# Uncharacterized protein (Tc00.1047053508175.100) in Trypanosoma cruzi [Q4E2Y4]

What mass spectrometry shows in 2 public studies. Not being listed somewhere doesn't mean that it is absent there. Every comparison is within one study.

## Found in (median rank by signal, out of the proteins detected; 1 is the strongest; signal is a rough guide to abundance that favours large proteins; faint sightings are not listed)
- amastigotes	#540 of 4700 (1 study)
- epimastigotes	#1200 of 7500 (1 study)
- trypomastigotes	#1100 of 3400 (1 study)
- cultured cells	#1100 of 1900 (1 study)

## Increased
- amastigote vs epimastigote stage, in Trypanosoma cruzi CL Brener parasites: 2.3x (n=8)